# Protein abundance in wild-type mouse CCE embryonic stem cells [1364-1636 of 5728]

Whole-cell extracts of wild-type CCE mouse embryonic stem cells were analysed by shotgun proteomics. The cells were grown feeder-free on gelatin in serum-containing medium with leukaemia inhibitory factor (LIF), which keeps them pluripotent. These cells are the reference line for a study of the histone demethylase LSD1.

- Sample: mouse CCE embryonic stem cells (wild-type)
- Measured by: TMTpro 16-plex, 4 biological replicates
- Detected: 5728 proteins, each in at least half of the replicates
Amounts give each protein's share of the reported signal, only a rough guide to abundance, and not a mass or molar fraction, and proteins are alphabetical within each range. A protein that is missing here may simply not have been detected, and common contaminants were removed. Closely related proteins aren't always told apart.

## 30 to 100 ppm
- Acaa1a, 3-ketoacyl-CoA thiolase A, peroxisomal
- Acaca, Acetyl-CoA carboxylase 1
- Acot9, Acyl-coenzyme A thioesterase 9, mitochondrial
- Adi1, Acireductone dioxygenase
- Ado, 2-aminoethanethiol dioxygenase
- Afg2a, ATPase family gene 2 protein homolog A
- Agfg1, Arf-GAP domain and FG repeat-containing protein 1
- Ajuba, LIM domain-containing protein ajuba
- Akap8, A-kinase anchor protein 8
- Akr1b7, Aldo-keto reductase family 1 member B7
- Aldh1a1, Aldehyde dehydrogenase 1A1
- Anxa2, Annexin A2
- Asah1, Acid ceramidase
- Ash2l, Set1/Ash2 histone methyltransferase complex subunit ASH2
- Atad1, Outer mitochondrial transmembrane helix translocase
- Atp13a1, Endoplasmic reticulum transmembrane helix translocase
- Atp5mf, ATP synthase F(0) complex subunit f, mitochondrial
- Atp6v1c1, V-type proton ATPase subunit C 1
- Atp6v1d, V-type proton ATPase subunit D
- Atp6v1f, V-type proton ATPase subunit F
- Bckdhb, 2-oxoisovalerate dehydrogenase subunit beta, mitochondrial
- Bdh1, D-beta-hydroxybutyrate dehydrogenase, mitochondrial
- Birc6, Dual E2 ubiquitin-conjugating enzyme/E3 ubiquitin-protein ligase BIRC6
- Cab39l, Calcium-binding protein 39-like
- Ccdc6, Coiled-coil domain-containing protein 6
- Ccs, Copper chaperone for superoxide dismutase
- Cd2ap, CD2-associated protein
- Cdc20, Cell division cycle protein 20 homolog
- Cdc73, Parafibromin
- Cdh1, Cadherin-1
- Cdk7, Cyclin-dependent kinase 7
- Cggbp1, CGG triplet repeat-binding protein 1
- Chmp4b, Charged multivesicular body protein 4b
- Clasp1, CLIP-associating protein 1
- Clpb, Mitochondrial disaggregase
- Clpp, ATP-dependent Clp protease proteolytic subunit, mitochondrial
- Cltb, Clathrin light chain B
- Cnot10, CCR4-NOT transcription complex subunit 10
- Cnot3, CCR4-NOT transcription complex subunit 3
- Colgalt1, Procollagen galactosyltransferase 1
- Copg2, Coatomer subunit gamma-2
- Cops7a, COP9 signalosome complex subunit 7a
- Cpne1, Copine-1
- Cpsf2, Cleavage and polyadenylation specificity factor subunit 2
- Crk, Adapter molecule crk
- Csnk2a2, Casein kinase II subunit alpha'
- Cul7, Cullin-7
- Cwc15, Spliceosome-associated protein CWC15 homolog
- Cyfip2, Cytoplasmic FMR1-interacting protein 2
- Cyp51a1, Lanosterol 14-alpha demethylase
- Cyrib, CYFIP-related Rac1 interactor B
- Dcaf1, DDB1- and CUL4-associated factor 1
- Ddah1, N(G),N(G)-dimethylarginine dimethylaminohydrolase 1
- Ddx27, Probable ATP-dependent RNA helicase DDX27
- Ddx4, ATP-dependent RNA helicase DDX4
- Dhx36, ATP-dependent DNA/RNA helicase DHX36
- Diaph1, Protein diaphanous homolog 1
- Dnaaf5, Dynein axonemal assembly factor 5
- Dnajb6, DnaJ homolog subfamily B member 6
- Dynll1, Dynein light chain 1, cytoplasmic
- Ech1, Delta(3,5)-Delta(2,4)-dienoyl-CoA isomerase, mitochondrial
- Ecpas, Proteasome adapter and scaffold protein ECM29
- Ehd4, EH domain-containing protein 4
- Eif2b4, Translation initiation factor eIF2B subunit delta
- Eif2d, Eukaryotic translation initiation factor 2D
- Emd, Emerin
- Eny2, Transcription and mRNA export factor ENY2
- Eppk1, Epiplakin
- Ercc6l, DNA excision repair protein ERCC-6-like
- Erp44, Endoplasmic reticulum resident protein 44
- Esd, S-formylglutathione hydrolase
- Espl1, Separin
- Exosc8, Exosome complex component RRP43
- Fam136a, Protein FAM136A
- Fam98b, Protein FAM98B
- Fblim1, Filamin-binding LIM protein 1
- Fbxo2, F-box only protein 2
- Fkbp10, Peptidyl-prolyl cis-trans isomerase FKBP10
- Fmr1, Fragile X messenger ribonucleoprotein 1
- Gab1, GRB2-associated-binding protein 1
- Gabarapl2, Gamma-aminobutyric acid receptor-associated protein-like 2
- Gatad2b, Transcriptional repressor p66-beta
- Gatd3, Glutamine amidotransferase-like class 1 domain-containing protein 3, mitochondrial
- Gclm, Glutamate--cysteine ligase regulatory subunit
- Gfpt1, Glutamine--fructose-6-phosphate aminotransferase [isomerizing] 1
- Gga2, ADP-ribosylation factor-binding protein GGA2
- Git1, ARF GTPase-activating protein GIT1
- Gnai2, Guanine nucleotide-binding protein G(i) subunit alpha-2
- Gnpnat1, Glucosamine 6-phosphate N-acetyltransferase
- Golm1, Golgi membrane protein 1
- Gorasp2, Golgi reassembly-stacking protein 2
- Grwd1, Glutamate-rich WD repeat-containing protein 1
- Gtf2e1, General transcription factor IIE subunit 1
- Gtf2f1, General transcription factor IIF subunit 1
- Gtf2f2, General transcription factor IIF subunit 2
- Gtpbp1, GTP-binding protein 1
- Helb, DNA helicase B
- Hint1, Adenosine 5'-monophosphoramidase HINT1
- Hmgn1, Non-histone chromosomal protein HMG-14
- Hsd17b10, 3-hydroxyacyl-CoA dehydrogenase type-2
- Hspbp1, Hsp70-binding protein 1
- Hspg2, Basement membrane-specific heparan sulfate proteoglycan core protein
- Iah1, Isoamyl acetate-hydrolyzing esterase 1 homolog
- Iars2, Isoleucine--tRNA ligase, mitochondrial
- Ifitm2, Interferon-induced transmembrane protein 2
- Ifitm3, Interferon-induced transmembrane protein 3
- Ints3, Integrator complex subunit 3
- Ipo11, Importin-11
- Kdm3a, Lysine-specific demethylase 3A
- Kdm3b, Lysine-specific demethylase 3B
- Kif15, Kinesin-like protein KIF15
- Klc4, Kinesin light chain 4
- Kpna3, Importin subunit alpha-4
- Kpna4, Importin subunit alpha-3
- Las1l, Ribosomal biogenesis protein LAS1L
- Lims1, LIM and senescent cell antigen-like-containing domain protein 1
- Llgl1, Lethal(2) giant larvae protein homolog 1
- Lrpap1, Alpha-2-macroglobulin receptor-associated protein
- Lsm14a, Protein LSM14 homolog A
- Ltn1, E3 ubiquitin-protein ligase listerin
- Luc7l3, Luc7-like protein 3
- Ly75, Lymphocyte antigen 75
- Manf, Mesencephalic astrocyte-derived neurotrophic factor
- Map1lc3b, Microtubule-associated protein 1 light chain 3 beta
- Mapk14, Mitogen-activated protein kinase 14
- Mbd3, Methyl-CpG-binding domain protein 3
- Mettl16, RNA N(6)-adenosine-methyltransferase METTL16
- Mmut, Methylmalonyl-CoA mutase, mitochondrial
- Morc3, MORC family CW-type zinc finger protein 3
- Mri1, Methylthioribose-1-phosphate isomerase
- Mrpl39, Large ribosomal subunit protein mL39
- Mta1, Metastasis-associated protein MTA1
- Mvd, Diphosphomevalonate decarboxylase
- Mylk2, Myosin light chain kinase 2, skeletal/cardiac muscle
- Myo18a, Unconventional myosin-XVIIIa
- Naa16, N-alpha-acetyltransferase 16, NatA auxiliary subunit
- Ncaph, Condensin complex subunit 2
- Nckap1, Nck-associated protein 1
- Ncln, BOS complex subunit NCLN
- Ndufa4, Cytochrome c oxidase subunit NDUFA4
- Ndufa9, NADH dehydrogenase [ubiquinone] 1 alpha subcomplex subunit 9, mitochondrial
- Ndufs7, NADH dehydrogenase [ubiquinone] iron-sulfur protein 7, mitochondrial
- Ndufv1, NADH dehydrogenase [ubiquinone] flavoprotein 1, mitochondrial
- Necap1, Adaptin ear-binding coat-associated protein 1
- Nefh, Neurofilament heavy polypeptide
- Nemf, Ribosome quality control complex subunit NEMF
- Nfu1, NFU1 iron-sulfur cluster scaffold homolog, mitochondrial
- Nipsnap1, Protein NipSnap homolog 1
- Nisch, Nischarin
- Nmd3, 60S ribosomal export protein NMD3
- Nop2, 28S rRNA (cytosine-C(5))-methyltransferase
- Nosip, Nitric oxide synthase-interacting protein
- Nucks1, Nuclear ubiquitous casein and cyclin-dependent kinase substrate 1
- Nup58, Nucleoporin p58/p45
- Nup62, Nuclear pore glycoprotein p62
- Nxf1, Nuclear RNA export factor 1
- Oard1, ADP-ribose glycohydrolase OARD1
- Otub1, Ubiquitin thioesterase OTUB1
- Otud4, OTU domain-containing protein 4
- Oxa1l, Mitochondrial inner membrane protein OXA1L
- Pafah1b3, Platelet-activating factor acetylhydrolase IB subunit alpha1
- Pak1, Serine/threonine-protein kinase PAK 1
- Pak1ip1, p21-activated protein kinase-interacting protein 1
- Pald1, Paladin
- Pcbp4, Poly(rC)-binding protein 4
- Pdcl3, Phosducin-like protein 3
- Pdlim5, PDZ and LIM domain protein 5
- Pdxdc1, Pyridoxal-dependent decarboxylase domain-containing protein 1
- Pfdn6, Prefoldin subunit 6
- Pgp, Glycerol-3-phosphate phosphatase
- Phax, Phosphorylated adapter RNA export protein
- Picalm, Phosphatidylinositol-binding clathrin assembly protein
- Pin4, Peptidyl-prolyl cis-trans isomerase NIMA-interacting 4
- Pipox, Peroxisomal sarcosine oxidase
- Plod3, Multifunctional procollagen lysine hydroxylase and glycosyltransferase LH3
- Plpbp, Pyridoxal phosphate homeostasis protein
- Plrg1, Pleiotropic regulator 1
- Pmm1, Phosphomannomutase 1
- Pmvk, Phosphomevalonate kinase
- Polr1a, DNA-directed RNA polymerase I subunit RPA1
- Pou5f1, POU domain, class 5, transcription factor 1
- Ppm1a, Protein phosphatase 1A
- Ppp2r2d, Serine/threonine-protein phosphatase 2A 55 kDa regulatory subunit B delta isoform
- Ppp2r5a, Serine/threonine-protein phosphatase 2A 56 kDa regulatory subunit alpha isoform
- Ppp4r3a, Serine/threonine-protein phosphatase 4 regulatory subunit 3A
- Ppp6r3, Serine/threonine-protein phosphatase 6 regulatory subunit 3
- Prim1, DNA primase small subunit
- Prkaca, cAMP-dependent protein kinase catalytic subunit alpha
- Prkci, Protein kinase C iota type
- Prph, Peripherin
- Prpsap2, Phosphoribosyl pyrophosphate synthase-associated protein 2
- Prrc2b, Protein PRRC2B
- Psme4, Proteasome activator complex subunit 4
- Ptgfrn, Prostaglandin F2 receptor negative regulator
- Ptpa, Serine/threonine-protein phosphatase 2A activator
- Ptpn2, Tyrosine-protein phosphatase non-receptor type 2
- Pus7, Pseudouridylate synthase 7 homolog
- Pxn, Paxillin
- Rad50, DNA repair protein RAD50
- Ranbp3, Ran-binding protein 3
- Rap1a, Ras-related protein Rap-1A
- Rbm10, RNA-binding protein 10
- Rbm12, RNA-binding protein 12
- Rbpms2, RNA-binding protein with multiple splicing 2
- Rnf40, E3 ubiquitin-protein ligase BRE1B
- Rpap3, RNA polymerase II-associated protein 3
- Rpusd2, Pseudouridylate synthase RPUSD2
- Rrp1, Ribosomal RNA processing protein 1 homolog A
- Rrp1b, Ribosomal RNA processing protein 1 homolog B
- Rtn4, Reticulon-4
- Rybp, RING1 and YY1-binding protein
- S100a6, Protein S100-A6
- Scfd1, Sec1 family domain-containing protein 1
- Sec23a, Protein transport protein Sec23A
- Sec23ip, SEC23-interacting protein
- Senp3, Sentrin-specific protease 3
- Serf2, Small EDRK-rich factor 2
- Setdb1, Histone-lysine N-methyltransferase SETDB1
- Sf3a2, Splicing factor 3A subunit 2
- Sf3b6, Splicing factor 3B subunit 6
- Sgta, Small glutamine-rich tetratricopeptide repeat-containing protein alpha
- Sh3bgrl3, SH3 domain-binding glutamic acid-rich-like protein 3
- Shc1, SHC-transforming protein 1
- Slc12a7, Solute carrier family 12 member 7
- Slc1a5, Neutral amino acid transporter B(0)
- Smndc1, Survival of motor neuron-related-splicing factor 30
- Snf8, Vacuolar-sorting protein SNF8
- Snrnp40, U5 small nuclear ribonucleoprotein 40 kDa protein
- Snrpb, Small nuclear ribonucleoprotein-associated protein B
- Snx1, Sorting nexin-1
- Srrm1, Serine/arginine repetitive matrix protein 1
- Srsf9, Serine/arginine-rich splicing factor 9
- Stat3, Signal transducer and activator of transcription 3
- Stub1, E3 ubiquitin-protein ligase CHIP
- Tbc1d13, TBC1 domain family member 13
- Tbcd, Tubulin-specific chaperone D
- Tbrg4, FAST kinase domain-containing protein 4
- Tgm2, Protein-glutamine gamma-glutamyltransferase 2
- Tia1, Cytotoxic granule associated RNA binding protein TIA1
- Timm50, Mitochondrial import inner membrane translocase subunit TIM50
- Tle3, Transducin-like enhancer protein 3
- Tle4, Transducin-like enhancer protein 4
- Tmem33, Transmembrane protein 33
- Tmx2, Thioredoxin-related transmembrane protein 2
- Tomm20, Mitochondrial import receptor subunit TOM20 homolog
- Top2b, DNA topoisomerase 2-beta
- Tpd52l2, Tumor protein D54
- Tra2a, Transformer-2 protein homolog alpha
- Trim24, Transcription intermediary factor 1-alpha
- Trmt2a, tRNA (uracil-5-)-methyltransferase homolog A
- Ttc1, Tetratricopeptide repeat protein 1
- Ttf2, Transcription termination factor 2
- Ttll12, Tubulin--tyrosine ligase-like protein 12
- Twf2, Twinfilin-2
- Txndc12, Thioredoxin domain-containing protein 12
- Txnrd1, Thioredoxin reductase 1, cytoplasmic
- U2af1l4, Splicing factor U2AF 26 kDa subunit
- Ubap2, Ubiquitin-associated protein 2
- Ube2d2, Ubiquitin-conjugating enzyme E2 D2
- Ubtf, Nucleolar transcription factor 1
- Ubxn7, UBX domain-containing protein 7
- Ufl1, E3 UFM1-protein ligase 1
- Urod, Uroporphyrinogen decarboxylase
- Vps26a, Vacuolar protein sorting-associated protein 26A
- Vps26b, Vacuolar protein sorting-associated protein 26B
- Washc2, WASH complex subunit 2
- Xpo4, Exportin-4
- Yme1l1, ATP-dependent zinc metalloprotease YME1L1
- Yy1, Transcriptional repressor protein YY1
- Zc3h11a, Zinc finger CCCH domain-containing protein 11A
- Zmym2, Zinc finger MYM-type protein 2
- Zpr1, Zinc finger protein ZPR1
- Zwilch, Protein zwilch homolog